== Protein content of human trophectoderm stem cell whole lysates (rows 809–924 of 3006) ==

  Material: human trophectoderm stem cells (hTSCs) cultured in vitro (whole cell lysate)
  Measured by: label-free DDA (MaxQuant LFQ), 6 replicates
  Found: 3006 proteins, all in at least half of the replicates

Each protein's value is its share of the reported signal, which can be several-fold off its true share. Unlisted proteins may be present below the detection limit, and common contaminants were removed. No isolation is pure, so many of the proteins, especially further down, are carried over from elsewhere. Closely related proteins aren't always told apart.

  CD63, CD63 antigen [P08962]  0.015%, known location: cell membrane and lysosome
  SRSF5, Serine/arginine-rich splicing factor 5 [Q13243]  0.015%, seen in 5 of 6, known location: nucleus
  DTYMK, Thymidylate kinase [P23919]  0.015%
  FXR1, RNA-binding protein FXR1 [P51114]  0.015%, known location: cytoplasm and cytoplasmic ribonucleoprotein granule
  NAA15, N-alpha-acetyltransferase 15, NatA auxiliary subunit [Q9BXJ9]  0.015%, known location: cytoplasm and nucleus
  SCAMP3, Secretory carrier-associated membrane protein 3 [O14828]  0.015%, known location: membrane
  RANBP2, E3 SUMO-protein ligase RanBP2 [P49792]  0.015%, known location: nucleus and nuclear pore complex
  EMC1, ER membrane protein complex subunit 1 [Q8N766]  0.015%, known location: endoplasmic reticulum
  PDCD5, Programmed cell death protein 5 [O14737]  0.015%
  FBLN1, Fibulin-1 [P23142]  0.015%, known location: secreted and extracellular space
  FARSA, Phenylalanine--tRNA ligase alpha subunit [Q9Y285]  0.015%, known location: cytoplasm
  FILIP1L, Filamin A-interacting protein 1-like [Q4L180]  0.015%, known location: cytoplasm and membrane
  PSMA3, Proteasome subunit alpha type-3 [P25788]  0.015%, known location: cytoplasm and nucleus
  UQCRFS1/UQCRFS1P1, Cytochrome b-c1 complex subunit Rieske, mitochondrial [P47985]  0.015%, known location: mitochondrion
  HNRNPDL, Heterogeneous nuclear ribonucleoprotein D-like [O14979]  0.015%, known location: nucleus and cytoplasm
  FUBP3, Far upstream element-binding protein 3 [Q96I24]  0.015%, known location: nucleus
  NCEH1, Neutral cholesterol ester hydrolase 1 [Q6PIU2]  0.015%, known location: cell membrane and microsome
  MYBBP1A, Myb-binding protein 1A [Q9BQG0]  0.015%, known location: cytoplasm and nucleus
  COPS4, COP9 signalosome complex subunit 4 [Q9BT78]  0.015%, known location: cytoplasm and nucleus
  NSF, Vesicle-fusing ATPase [P46459]  0.015%, known location: cytoplasm
  RPL30, Large ribosomal subunit protein eL30 [P62888]  0.015%, known location: cytoplasm
  TMSB4X, Thymosin beta-4 [P62328]  0.015%, seen in 3 of 6, known location: cytoplasm and cytoskeleton
  TNS3, Tensin-3 [Q68CZ2]  0.014%, known location: cell junction and focal adhesion
  FKBP3, Peptidyl-prolyl cis-trans isomerase FKBP3 [Q00688]  0.014%, known location: nucleus
  NMT1, Glycylpeptide N-tetradecanoyltransferase 1 [P30419]  0.014%, known location: cytoplasm and cytosol
  UACA, Uveal autoantigen with coiled-coil domains and ankyrin repeats [Q9BZF9]  0.014%, known location: nucleus and cytoplasm
  LAMB1, Laminin subunit beta-1 [P07942]  0.014%, known location: secreted and extracellular space
  EIF3I, Eukaryotic translation initiation factor 3 subunit I [Q13347]  0.014%, known location: cytoplasm
  ACOT9, Acyl-coenzyme A thioesterase 9, mitochondrial [Q9Y305]  0.014%, known location: mitochondrion
  SARNP, SAP domain-containing ribonucleoprotein [P82979]  0.014%, known location: nucleus
  CFL2, Cofilin-2 [Q9Y281]  0.014%, known location: nucleus and cytoplasm
  GSTM3, Glutathione S-transferase Mu 3 [P21266]  0.014%, known location: cytoplasm
  COPZ1, Coatomer subunit zeta-1 [P61923]  0.014%, known location: cytoplasm and Golgi
  GNS, N-acetylglucosamine-6-sulfatase [P15586]  0.014%, known location: lysosome
  ALDH6A1, Methylmalonate-semialdehyde/malonate-semialdehyde dehydrogenase [acylating], mitochondrial [Q02252]  0.014%, known location: mitochondrion
  DDX6, Probable ATP-dependent RNA helicase DDX6 [P26196]  0.014%, known location: cytoplasm and p-body
  ALDH7A1, Alpha-aminoadipic semialdehyde dehydrogenase [P49419]  0.014%, known location: cytoplasm and cytosol
  RDX, Radixin [P35241]  0.014%, known location: cell membrane and cytoplasm
  TWF2, Twinfilin-2 [Q6IBS0]  0.014%, known location: cytoplasm and cytoskeleton
  IARS2, Isoleucine--tRNA ligase, mitochondrial [Q9NSE4]  0.014%, known location: mitochondrion
  YAP1, Transcriptional coactivator YAP1 [P46937]  0.014%, known location: cytoplasm and nucleus
  SEC63, Translocation protein SEC63 homolog [Q9UGP8]  0.014%, known location: endoplasmic reticulum
  PPP1R7, Protein phosphatase 1 regulatory subunit 7 [Q15435]  0.014%, known location: nucleus
  ACACA, Acetyl-CoA carboxylase 1 [Q13085]  0.014%, known location: cytoplasm and cytosol
  SQSTM1, Sequestosome-1 [Q13501]  0.014%, known location: cytoplasmic vesicle and autophagosome
  PPP1CA, Serine/threonine-protein phosphatase PP1-alpha catalytic subunit [P62136]  0.014%, known location: cytoplasm and nucleus
  COX4I1, Cytochrome c oxidase subunit 4 isoform 1, mitochondrial [P13073]  0.014%, seen in 5 of 6, known location: mitochondrion
  TBCA, Tubulin-specific chaperone A [O75347]  0.014%, seen in 4 of 6, known location: cytoplasm and cytoskeleton
  IDH3A, Isocitrate dehydrogenase [NAD] subunit alpha, mitochondrial [P50213]  0.014%, known location: mitochondrion
  STAT3, Signal transducer and activator of transcription 3 [P40763]  0.014%, known location: cytoplasm and nucleus
  BCAP31, B-cell receptor-associated protein 31 [P51572]  0.013%, known location: endoplasmic reticulum
  ATP1B3, Sodium/potassium-transporting ATPase subunit beta-3 [P54709]  0.013%, known location: apical cell membrane and basolateral cell membrane
  TMX3, Protein disulfide-isomerase TMX3 [Q96JJ7]  0.013%, known location: endoplasmic reticulum
  ELOC, Elongin-C [Q15369]  0.013%, known location: nucleus
  CDC5L, Cell division cycle 5-like protein [Q99459]  0.013%, known location: nucleus and cytoplasm
  AP1M1, AP-1 complex subunit mu-1 [Q9BXS5]  0.013%, known location: Golgi and cytoplasmic vesicle
  SNU13, Ribonucloprotein [A0A3B3IUA2]  0.013%
  ECI2, Enoyl-CoA delta isomerase 2 [O75521]  0.013%, known location: mitochondrion and peroxisome
  ATXN2L, Ataxin-2-like protein [Q8WWM7]  0.013%, known location: membrane and cytoplasm
  MANF, Mesencephalic astrocyte-derived neurotrophic factor [P55145]  0.013%, known location: secreted and endoplasmic reticulum
  SRP72, Signal recognition particle subunit SRP72 [O76094]  0.013%, known location: cytoplasm and endoplasmic reticulum
  CYFIP1, Cytoplasmic FMR1-interacting protein 1 [Q7L576]  0.013%, known location: cytoplasm and perinuclear region
  EIF3H, Eukaryotic translation initiation factor 3 subunit H [O15372]  0.013%, known location: cytoplasm
  IGF2BP3, Insulin-like growth factor 2 mRNA-binding protein 3 [O00425]  0.013%, known location: nucleus and cytoplasm
  DPP4, Dipeptidyl peptidase 4 [P27487]  0.013%, known location: secreted and cell membrane
  SLIRP, SRA stem-loop-interacting RNA-binding protein, mitochondrial [Q9GZT3]  0.013%, known location: mitochondrion and nucleus
  FABP5, Fatty acid-binding protein 5 [Q01469]  0.013%, seen in 4 of 6, known location: cytoplasm and nucleus
  SUGT1, Protein SGT1 homolog [Q9Y2Z0]  0.013%, known location: cytoplasm and nucleus
  LRRC47, Leucine-rich repeat-containing protein 47 [Q8N1G4]  0.013%
  EIF3K, Eukaryotic translation initiation factor 3 subunit K [Q9UBQ5]  0.013%, known location: nucleus and cytoplasm
  MYL9, Myosin regulatory light polypeptide 9 [P24844]  0.013%, known location: cytoplasm and cytoskeleton
  LARP1, La-related protein 1 [Q6PKG0]  0.013%, known location: cytoplasm and cytoplasmic granule
  NDRG1, Protein NDRG1 [Q92597]  0.013%, known location: cytoplasm and cytosol
  CTNND1, Catenin delta-1 [A0A669KB62]  0.013%
  SCCPDH, Saccharopine dehydrogenase-like oxidoreductase [Q8NBX0]  0.013%
  TOR1AIP1, Torsin-1A-interacting protein 1 [J3KN66]  0.013%
  IFIT1, Antiviral innate immune response effector IFIT1 [P09914]  0.013%, known location: cytoplasm
  TOMM22, Mitochondrial import receptor subunit TOM22 homolog [Q9NS69]  0.013%, known location: mitochondrion
  RAB18, Ras-related protein Rab-18 [Q9NP72]  0.013%, known location: endoplasmic reticulum and Golgi
  MCM3, DNA replication licensing factor MCM3 [P25205]  0.013%, known location: nucleus and chromosome
  ESD, S-formylglutathione hydrolase [P10768]  0.013%, known location: cytoplasm and cytoplasmic vesicle
  SRP54, Signal recognition particle subunit SRP54 [P61011]  0.013%, known location: nucleus and cytoplasm
  GPX8, Probable glutathione peroxidase 8 [Q8TED1]  0.013%, known location: membrane
  VPS26A, Vacuolar protein sorting-associated protein 26A [O75436]  0.013%, known location: cytoplasm and endosome membrane
  AP3D1, AP-3 complex subunit delta-1 [O14617]  0.012%, known location: cytoplasm and Golgi
  PRKAR1A, cAMP-dependent protein kinase type I-alpha regulatory subunit [P10644]  0.012%, known location: cell membrane
  FARSB, Phenylalanine--tRNA ligase beta subunit [Q9NSD9]  0.012%, known location: cytoplasm
  AIFM1, Apoptosis-inducing factor 1, mitochondrial [O95831]  0.012%, known location: mitochondrion and cytoplasm
  BAG2, BAG family molecular chaperone regulator 2 [O95816]  0.012%, seen in 5 of 6
  ANXA4, Annexin A4 [P09525]  0.012%, known location: zymogen granule membrane
  SF1, Splicing factor 1 [Q15637]  0.012%, known location: nucleus
  TRIM25, E3 ubiquitin/ISG15 ligase TRIM25 [Q14258]  0.012%, known location: cytoplasm and stress granule
  SEC24C, Protein transport protein Sec24C [P53992]  0.012%, known location: cytoplasmic vesicle and copii-coated vesicle membrane
  CDK1, Cyclin-dependent kinase 1 [P06493]  0.012%, known location: nucleus and cytoplasm
  ATXN10, Ataxin-10 [Q9UBB4]  0.012%, known location: cytoplasm and perinuclear region
  P3H1, Prolyl 3-hydroxylase 1 [Q32P28]  0.012%, known location: endoplasmic reticulum and secreted
  GTPBP4, GTP-binding protein 4 [Q9BZE4]  0.012%, known location: nucleus and nucleolus
  FLOT2, Flotillin-2 [Q14254]  0.012%, known location: cell membrane and membrane
  MYG1, MYG1 exonuclease [Q9HB07]  0.012%, known location: nucleus and nucleoplasm
  GSPT1, Eukaryotic peptide chain release factor GTP-binding subunit ERF3A [P15170]  0.012%
  ARPC1A, Uncharacterized protein [E9PF58]  0.012%
  HNRNPA0, Heterogeneous nuclear ribonucleoprotein A0 [Q13151]  0.012%, seen in 5 of 6, known location: nucleus
  NUDT21, Cleavage and polyadenylation specificity factor subunit 5 [O43809]  0.012%, known location: nucleus and cytoplasm
  HP1BP3, Heterochromatin protein 1-binding protein 3 [Q5SSJ5]  0.012%, known location: nucleus and chromosome
  PCMT1, Protein-L-isoaspartate(D-aspartate) O-methyltransferase [P22061]  0.012%, known location: cytoplasm and cytosol
  SRSF9, Serine/arginine-rich splicing factor 9 [Q13242]  0.012%, known location: nucleus
  EIF2AK2, Interferon-induced, double-stranded RNA-activated protein kinase [P19525]  0.012%, known location: cytoplasm and nucleus
  PSMA4, Proteasome subunit alpha type-4 [P25789]  0.012%, known location: cytoplasm and nucleus
  COX5B, Cytochrome c oxidase subunit 5B, mitochondrial [P10606]  0.012%, known location: mitochondrion
  IL6ST, Interleukin-6 receptor subunit beta [P40189]  0.012%, known location: cell membrane and secreted
  TUBA1A/TUBA3D/TUBA3C/…, Tubulin alpha-1A chain [Q71U36]  0.012%, known location: cytoplasm and cytoskeleton
  SERPINB9, Serpin B9 [P50453]  0.012%, known location: cytoplasm
  HNRNPUL1, Heterogeneous nuclear ribonucleoprotein U-like protein 1 [Q9BUJ2]  0.012%, known location: nucleus
  LSS, Lanosterol synthase [P48449]  0.012%, known location: endoplasmic reticulum
  AGPS, Alkyldihydroxyacetonephosphate synthase, peroxisomal [O00116]  0.012%, known location: peroxisome
  FAM120A, Constitutive coactivator of PPAR-gamma-like protein 1 [Q9NZB2]  0.012%, known location: cytoplasm and cell membrane